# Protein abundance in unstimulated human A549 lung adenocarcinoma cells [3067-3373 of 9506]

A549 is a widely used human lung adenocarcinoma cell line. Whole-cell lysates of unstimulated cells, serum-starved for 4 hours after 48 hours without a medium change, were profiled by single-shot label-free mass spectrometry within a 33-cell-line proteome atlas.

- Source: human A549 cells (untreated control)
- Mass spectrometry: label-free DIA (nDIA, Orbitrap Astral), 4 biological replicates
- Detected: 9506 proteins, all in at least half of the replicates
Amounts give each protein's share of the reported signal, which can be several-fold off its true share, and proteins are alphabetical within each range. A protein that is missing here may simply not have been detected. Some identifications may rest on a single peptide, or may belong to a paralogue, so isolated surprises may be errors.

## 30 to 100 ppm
gene,accession,protein
AAMDC,Q9H7C9,Mth938 domain-containing protein
ABCC3,O15438,ATP-binding cassette sub-family C member 3
ACTR1B,P42025,Beta-centractin
ADD3,Q9UEY8,Gamma-adducin
ADPRM,Q3LIE5,Manganese-dependent ADP-ribose/CDP-alcohol diphosphatase
AGO1,Q9UL18,Protein argonaute-1
AGPAT3,Q9NRZ7,1-acyl-sn-glycerol-3-phosphate acyltransferase gamma
AK6,Q9Y3D8,Adenylate kinase isoenzyme 6
AKAP8,O43823,A-kinase anchor protein 8
AKT2,P31751,RAC-beta serine/threonine-protein kinase
ANKHD1,Q8IWZ3,Ankyrin repeat and KH domain-containing protein 1
ANKRD17,O75179,Ankyrin repeat domain-containing protein 17
ANO6,Q4KMQ2,Anoctamin-6
ARAF,P10398,Serine/threonine-protein kinase A-Raf
ARGLU1,Q9NWB6,Arginine and glutamate-rich protein 1
ARHGEF2,Q92974,Rho guanine nucleotide exchange factor 2
ARID1A,O14497,AT-rich interactive domain-containing protein 1A
ARL2BP,Q9Y2Y0,ADP-ribosylation factor-like protein 2-binding protein
ASCC3,Q8N3C0,Activating signal cointegrator 1 complex subunit 3
ASL,P04424,Argininosuccinate lyase
ATG7,O95352,Ubiquitin-like modifier-activating enzyme ATG7
ATL2,Q8NHH9,Atlastin-2
ATPAF1,Q5TC12,ATP synthase mitochondrial F1 complex assembly factor 1
AVL9,Q8NBF6,Late secretory pathway protein AVL9 homolog
BABAM2,Q9NXR7,BRISC and BRCA1-A complex member 2
BICD2,Q8TD16,Protein bicaudal D homolog 2
BIN1,O00499,Myc box-dependent-interacting protein 1
BLOC1S1,P78537,Biogenesis of lysosome-related organelles complex 1 subunit 1
BORCS5,Q969J3,BLOC-1-related complex subunit 5
BRK1,Q8WUW1,Protein BRICK1
C11orf68,Q9H3H3,UPF0696 protein C11orf68
CAMK2G,Q13555,Calcium/calmodulin-dependent protein kinase type II subunit gamma
CARS2,Q9HA77,"Probable cysteine--tRNA ligase, mitochondrial"
CASP7,P55210,Caspase-7
CASP8,Q14790,Caspase-8
CD47,Q08722,Leukocyte surface antigen CD47
CDC16,Q13042,Cell division cycle protein 16 homolog
CDC34,P49427,Ubiquitin-conjugating enzyme E2 R1
CDC42EP4,Q9H3Q1,Cdc42 effector protein 4
CDK16,Q00536,Cyclin-dependent kinase 16
CDK5,Q00535,Cyclin-dependent kinase 5
CEP131,Q9UPN4,Centrosomal protein of 131 kDa
CHMP3,Q9Y3E7,Charged multivesicular body protein 3
CIT,O14578,Citron Rho-interacting kinase
CLIP2,Q9UDT6,CAP-Gly domain-containing linker protein 2
COA7,Q96BR5,Cytochrome c oxidase assembly factor 7
COIL,P38432,Coilin
COPS7B,Q9H9Q2,COP9 signalosome complex subunit 7b
CORO1A,P31146,Coronin-1A
COX20,Q5RI15,"Cytochrome c oxidase assembly protein COX20, mitochondrial"
CPSF2,Q9P2I0,Cleavage and polyadenylation specificity factor subunit 2
CUX1,P39880,Homeobox protein cut-like 1
CXorf38,Q8TB03,Uncharacterized protein CXorf38
CYBA,P13498,Cytochrome b-245 light chain
DCAKD,Q8WVC6,Dephospho-CoA kinase domain-containing protein
DDI2,Q5TDH0,Protein DDI1 homolog 2
DHPS,P49366,Deoxyhypusine synthase
DHRS4,Q9BTZ2,Dehydrogenase/reductase SDR family member 4
DHX38,Q92620,Pre-mRNA-splicing factor ATP-dependent RNA helicase PRP16
DNAAF10,Q96MX6,Dynein axonemal assembly factor 10
DNAJB6,O75190,DnaJ homolog subfamily B member 6
DOCK1,Q14185,Dedicator of cytokinesis protein 1
DOCK5,Q9H7D0,Dedicator of cytokinesis protein 5
DOCK7,Q96N67,Dedicator of cytokinesis protein 7
DOHH,Q9BU89,Deoxyhypusine hydroxylase
DPH1,Q9BZG8,2-(3-amino-3-carboxypropyl)histidine synthase subunit 1
DPP7,Q9UHL4,Dipeptidyl peptidase 2
DUS2,Q9NX74,tRNA-dihydrouridine(20) synthase [NAD(P)+]-like
DUSP12,Q9UNI6,Dual specificity protein phosphatase 12
EDC3,Q96F86,Enhancer of mRNA-decapping protein 3
EMC8,O43402,ER membrane protein complex subunit 8
EML3,Q32P44,Echinoderm microtubule-associated protein-like 3
EML6,Q6ZMW3,Echinoderm microtubule-associated protein-like 6
EPN2,O95208,Epsin-2
ERAL1,O75616,"GTPase Era, mitochondrial"
ERBIN,Q96RT1,Erbin
ERGIC2,Q96RQ1,Endoplasmic reticulum-Golgi intermediate compartment protein 2
ERLEC1,Q96DZ1,Endoplasmic reticulum lectin 1
EXOC2,Q96KP1,Exocyst complex component 2
EXOC3,O60645,Exocyst complex component 3
EXOC5,O00471,Exocyst complex component 5
EXOC6,Q8TAG9,Exocyst complex component 6
EXOC8,Q8IYI6,Exocyst complex component 8
FAM83H,Q6ZRV2,Protein FAM83H
FASTKD2,Q9NYY8,"FAST kinase domain-containing protein 2, mitochondrial"
FASTKD5,Q7L8L6,"FAST kinase domain-containing protein 5, mitochondrial"
FBXL18,Q96ME1,F-box/LRR-repeat protein 18
FECH,P22830,"Ferrochelatase, mitochondrial"
FHOD1,Q9Y613,FH1/FH2 domain-containing protein 1
FKBP15,Q5T1M5,FK506-binding protein 15
FN3KRP,Q9HA64,Ketosamine-3-kinase
FOCAD,Q5VW36,Focadhesin
FTH1,P02794,Ferritin heavy chain
FUNDC2,Q9BWH2,FUN14 domain-containing protein 2
GABPA,Q06546,GA-binding protein alpha chain
GBA1,P04062,Lysosomal acid glucosylceramidase
GEMIN6,Q8WXD5,Gem-associated protein 6
GMPR2,Q9P2T1,GMP reductase 2
GNAQ,P50148,Guanine nucleotide-binding protein G(q) subunit alpha
GOLGA5,Q8TBA6,Golgin subfamily A member 5
GOSR1,O95249,Golgi SNAP receptor complex member 1
GPHN,Q9NQX3,Gephyrin
GRIPAP1,Q4V328,GRIP1-associated protein 1
GSTZ1,O43708,Maleylacetoacetate isomerase
GUK1,Q16774,Guanylate kinase
HACL1,Q9UJ83,2-hydroxyacyl-CoA lyase 1
HECTD4,Q9Y4D8,Probable E3 ubiquitin-protein ligase HECTD4
HIF1AN,Q9NWT6,Hypoxia-inducible factor 1-alpha inhibitor
HRAS,P01112,GTPase HRas
HSDL1,Q3SXM5,Inactive hydroxysteroid dehydrogenase-like protein 1
HSF1,Q00613,Heat shock factor protein 1
HSPA12A,O43301,Heat shock 70 kDa protein 12A
HSPA13,P48723,Heat shock 70 kDa protein 13
ILVBL,A1L0T0,2-hydroxyacyl-CoA lyase 2
INPP5F,Q9Y2H2,Phosphatidylinositide phosphatase SAC2
INTS7,Q9NVH2,Integrator complex subunit 7
ISY1,Q9ULR0,Pre-mRNA-splicing factor ISY1 homolog
KDELR1,P24390,ER lumen protein-retaining receptor 1
KIF4A,O95239,Chromosome-associated kinesin KIF4A
KIFBP,Q96EK5,KIF-binding protein
KIFC3,Q9BVG8,Kinesin-like protein KIFC3
KNOP1,Q1ED39,Lysine-rich nucleolar protein 1
KRAS,P01116,GTPase KRas
KRTCAP2,Q8N6L1,Dolichyl-diphosphooligosaccharide--protein glycosyltransferase subunit KCP2
LAMC1,P11047,Laminin subunit gamma-1
LARS2,Q15031,"Leucine--tRNA ligase, mitochondrial"
LIMA1,Q9UHB6,LIM domain and actin-binding protein 1
LMO7,Q8WWI1,LIM domain only protein 7
LRBA,P50851,Lipopolysaccharide-responsive and beige-like anchor protein
LRRC20,Q8TCA0,Leucine-rich repeat-containing protein 20
LSM7,Q9UK45,U6 snRNA-associated Sm-like protein LSm7
LUZP1,Q86V48,Leucine zipper protein 1
M6PR,P20645,Cation-dependent mannose-6-phosphate receptor
MAFG,O15525,Transcription factor MafG
MAP7D1,Q3KQU3,MAP7 domain-containing protein 1
MAPK12,P53778,Mitogen-activated protein kinase 12
MAPRE2,Q15555,Microtubule-associated protein RP/EB family member 2
MCRIP1,C9JLW8,Mapk-regulated corepressor-interacting protein 1
MED1,Q15648,Mediator of RNA polymerase II transcription subunit 1
MED15,Q96RN5,Mediator of RNA polymerase II transcription subunit 15
MEPCE,Q7L2J0,7SK snRNA methylphosphate capping enzyme
METTL14,Q9HCE5,N(6)-adenosine-methyltransferase non-catalytic subunit METTL14
MGAT2,Q10469,"Alpha-1,6-mannosyl-glycoprotein 2-beta-N-acetylglucosaminyltransferase"
MGME1,Q9BQP7,Mitochondrial genome maintenance exonuclease 1
MLYCD,O95822,"Malonyl-CoA decarboxylase, mitochondrial"
MMTAG2,Q9BU76,Multiple myeloma tumor-associated protein 2
MOB2,Q70IA6,MOB kinase activator 2
MOCS2,O96007,Molybdopterin synthase catalytic subunit
MPI,P34949,Mannose-6-phosphate isomerase
MRM1,Q6IN84,"rRNA methyltransferase 1, mitochondrial"
MRPL23,Q16540,Large ribosomal subunit protein uL23m
MRPL28,Q13084,Large ribosomal subunit protein bL28m
MRPL44,Q9H9J2,Large ribosomal subunit protein mL44
MRPL55,Q7Z7F7,Large ribosomal subunit protein mL55
MRPS26,Q9BYN8,Small ribosomal subunit protein mS26
MRPS30,Q9NP92,Large ribosomal subunit protein mL65
MSTO1,Q9BUK6,Protein misato homolog 1
MT-CO1,P00395,Cytochrome c oxidase subunit 1
MTA1,Q13330,Metastasis-associated protein MTA1
MTFP1,Q9UDX5,Mitochondrial fission process protein 1
MYO6,Q9UM54,Unconventional myosin-VI
MYO9A,B2RTY4,Unconventional myosin-IXa
NAA20,P61599,N-alpha-acetyltransferase 20
NACC1,Q96RE7,Nucleus accumbens-associated protein 1
NCOA5,Q9HCD5,Nuclear receptor coactivator 5
NDUFB5,O43674,"NADH dehydrogenase [ubiquinone] 1 beta subcomplex subunit 5, mitochondrial"
NDUFV3,P56181,"NADH dehydrogenase [ubiquinone] flavoprotein 3, mitochondrial"
NLE1,Q9NVX2,Notchless protein homolog 1
NNT,Q13423,"NAD(P) transhydrogenase, mitochondrial"
NOL10,Q9BSC4,Nucleolar protein 10
NR3C1,P04150,Glucocorticoid receptor
NRF1,Q16656,Nuclear respiratory factor 1
NT5C3A,Q9H0P0,Cytosolic 5'-nucleotidase 3A
NT5DC2,Q9H857,5'-nucleotidase domain-containing protein 2
NUBP1,P53384,Cytosolic Fe-S cluster assembly factor NUBP1
NUDT9,Q9BW91,"ADP-ribose pyrophosphatase, mitochondrial"
OCRL,Q01968,Inositol polyphosphate 5-phosphatase OCRL
OR4K3,Q96R72,Olfactory receptor 4K3
P3H2,Q8IVL5,Prolyl 3-hydroxylase 2
PACS1,Q6VY07,Phosphofurin acidic cluster sorting protein 1
PCCB,P05166,"Propionyl-CoA carboxylase beta chain, mitochondrial"
PDHX,O00330,"Pyruvate dehydrogenase protein X component, mitochondrial"
PDLIM2,Q96JY6,PDZ and LIM domain protein 2
PDS5B,Q9NTI5,Sister chromatid cohesion protein PDS5 homolog B
PET100,P0DJ07,"Protein PET100 homolog, mitochondrial"
PEX14,O75381,Peroxisomal membrane protein PEX14
PHLDB2,Q86SQ0,Pleckstrin homology-like domain family B member 2
PLA2G4A,P47712,Cytosolic phospholipase A2
PLK1,P53350,Serine/threonine-protein kinase PLK1
POLR1B,Q9H9Y6,DNA-directed RNA polymerase I subunit RPA2
POLR2J2,Q9GZM3,DNA-directed RNA polymerase II subunit RPB11-b1
POP4,O95707,Ribonuclease P protein subunit p29
PPFIBP1,Q86W92,Liprin-beta-1
PPIL4,Q8WUA2,Peptidyl-prolyl cis-trans isomerase-like 4
PPP2R1B,P30154,Serine/threonine-protein phosphatase 2A 65 kDa regulatory subunit A beta isoform
PREB,Q9HCU5,Guanine nucleotide-exchange factor SEC12
PRKACG,P22612,cAMP-dependent protein kinase catalytic subunit gamma
PRKCA,P17252,Protein kinase C alpha type
PRNP,P04156,Major prion protein
PRPF38B,Q5VTL8,Pre-mRNA-splicing factor 38B
PSME3IP1,Q9GZU8,PSME3-interacting protein
PSMG2,Q969U7,Proteasome assembly chaperone 2
PTP4A2,Q12974,Protein tyrosine phosphatase type IVA 2
PTPN2,P17706,Tyrosine-protein phosphatase non-receptor type 2
PUM1,Q14671,Pumilio homolog 1
PXN,P49023,Paxillin
RAB6D,Q53S08,Ras-related protein Rab-6D
RABEP2,Q9H5N1,Rab GTPase-binding effector protein 2
RABL3,Q5HYI8,Rab-like protein 3
RAD21,O60216,Double-strand-break repair protein rad21 homolog
RB1,P06400,Retinoblastoma-associated protein
RBBP5,Q15291,Retinoblastoma-binding protein 5
RBFOX2,O43251,RNA binding protein fox-1 homolog 2
RBM12B,Q8IXT5,RNA-binding protein 12B
RBM24,Q9BX46,RNA-binding protein 24
RBM33,Q96EV2,RNA-binding protein 33
RETREG3,Q86VR2,Reticulophagy regulator 3
RFT1,Q96AA3,Man(5)GlcNAc(2)-PP-dolichol translocation protein RFT1
RFX1,P22670,MHC class II regulatory factor RFX1
RNF40,O75150,E3 ubiquitin-protein ligase BRE1B
RRAS2,P62070,Ras-related protein R-Ras2
RTN4RL2,Q86UN3,Reticulon-4 receptor-like 2
SAAL1,Q96ER3,Protein SAAL1
SBNO2,Q9Y2G9,Protein strawberry notch homolog 2
SCAF1,Q9H7N4,"Splicing factor, arginine/serine-rich 19"
SCPEP1,Q9HB40,Retinoid-inducible serine carboxypeptidase
SCYL1,Q96KG9,N-terminal kinase-like protein
SEC14L2,O76054,SEC14-like protein 2
SEC24A,O95486,Protein transport protein Sec24A
SELENOF,O60613,Selenoprotein F
SEPTIN6,Q14141,Septin-6
SETD7,Q8WTS6,Histone-lysine N-methyltransferase SETD7
SH3GLB1,Q9Y371,Endophilin-B1
SIN3A,Q96ST3,Paired amphipathic helix protein Sin3a
SLC25A20,O43772,Mitochondrial carnitine/acylcarnitine carrier protein
SLC2A14,Q8TDB8,"Solute carrier family 2, facilitated glucose transporter member 14"
SLC30A1,Q9Y6M5,Proton-coupled zinc antiporter SLC30A1
SLC35F6,Q8N357,Solute carrier family 35 member F6
SLC6A6,P31641,Sodium- and chloride-dependent taurine transporter
SMARCE1,Q969G3,SWI/SNF-related matrix-associated actin-dependent regulator of chromatin subfamily E member 1
SNX4,O95219,Sorting nexin-4
SNX7,Q9UNH6,Sorting nexin-7
SPAG5,Q96R06,Sperm-associated antigen 5
SPART,Q8N0X7,Spartin
SPRYD7,Q5W111,SPRY domain-containing protein 7
SRPK2,P78362,SRSF protein kinase 2
SSU72,Q9NP77,RNA polymerase II subunit A C-terminal domain phosphatase SSU72
STAM,Q92783,Signal transducing adapter molecule 1
STAT5A,P42229,Signal transducer and activator of transcription 5A
STK38,Q15208,Serine/threonine-protein kinase 38
STRBP,Q96SI9,Spermatid perinuclear RNA-binding protein
STX8,Q9UNK0,Syntaxin-8
SURF1,Q15526,Surfeit locus protein 1
SURF6,O75683,Surfeit locus protein 6
SZRD1,Q7Z422,SUZ RNA-binding domain-containing
TCEAL4,Q96EI5,Transcription elongation factor A protein-like 4
TEX264,Q9Y6I9,Testis-expressed protein 264
THADA,Q6YHU6,tRNA (32-2'-O)-methyltransferase regulator THADA
TIMM21,Q9BVV7,Mitochondrial import inner membrane translocase subunit Tim21
TIMMDC1,Q9NPL8,"Complex I assembly factor TIMMDC1, mitochondrial"
TK1,P04183,"Thymidine kinase, cytosolic"
TMED3,Q9Y3Q3,Transmembrane emp24 domain-containing protein 3
TMED8,Q6PL24,Protein TMED8
TMEM106B,Q9NUM4,Transmembrane protein 106B
TMEM165,Q9HC07,Putative divalent cation/proton antiporter TMEM165
TMEM245,Q9H330,Transmembrane protein 245
TMEM30A,Q9NV96,Cell cycle control protein 50A
TMX4,Q9H1E5,Thioredoxin-related transmembrane protein 4
TNFAIP2,Q03169,Tumor necrosis factor alpha-induced protein 2
TRAPPC1,Q9Y5R8,Trafficking protein particle complex subunit 1
TRIM21,P19474,E3 ubiquitin-protein ligase TRIM21
TRMT1L,Q7Z2T5,tRNA (guanine(27)-N(2))-dimethyltransferase
TTC4,O95801,Tetratricopeptide repeat protein 4
TUBGCP2,Q9BSJ2,Gamma-tubulin complex component 2
TUBGCP3,Q96CW5,Gamma-tubulin complex component 3
UBE3A,Q05086,Ubiquitin-protein ligase E3A
UBL5,Q9BZL1,Ubiquitin-like protein 5
UBXN4,Q92575,UBX domain-containing protein 4
UBXN7,O94888,UBX domain-containing protein 7
UPF2,Q9HAU5,Regulator of nonsense transcripts 2
URB2,Q14146,Unhealthy ribosome biogenesis protein 2 homolog
URI1,O94763,Unconventional prefoldin RPB5 interactor 1
USP24,Q9UPU5,Ubiquitin carboxyl-terminal hydrolase 24
UTP14C,Q5TAP6,U3 small nucleolar RNA-associated protein 14 homolog C
UTRN,P46939,Utrophin
VAV2,P52735,Guanine nucleotide exchange factor VAV2
VMA21,Q3ZAQ7,Vacuolar ATPase assembly integral membrane protein VMA21
VPS25,Q9BRG1,Vacuolar protein-sorting-associated protein 25
VPS33B,Q9H267,Vacuolar protein sorting-associated protein 33B
VPS35L,Q7Z3J2,VPS35 endosomal protein-sorting factor-like
VPS37A,Q8NEZ2,Vacuolar protein sorting-associated protein 37A
VPS45,Q9NRW7,Vacuolar protein sorting-associated protein 45
VTI1B,Q9UEU0,Vesicle transport through interaction with t-SNAREs homolog 1B
WAC,Q9BTA9,WW domain-containing adapter protein with coiled-coil
WDHD1,O75717,WD repeat and HMG-box DNA-binding protein 1
WDR4,P57081,tRNA (guanine-N(7)-)-methyltransferase non-catalytic subunit WDR4
WDR55,Q9H6Y2,WD repeat-containing protein 55
WIPF2,Q8TF74,WAS/WASL-interacting protein family member 2
XAB2,Q9HCS7,Pre-mRNA-splicing factor SYF1
YIPF5,Q969M3,Protein YIPF5
YTHDC2,Q9H6S0,3'-5' RNA helicase YTHDC2
ZBTB48,P10074,Zinc finger and BTB domain-containing protein 48
ZCCHC3,Q9NUD5,Zinc finger CCHC domain-containing protein 3
ZDHHC13,Q8IUH4,Palmitoyltransferase ZDHHC13
ZMIZ2,Q8NF64,Zinc finger MIZ domain-containing protein 2
ZNRD2,O60232,Protein ZNRD2
ZPR1,O75312,Zinc finger protein ZPR1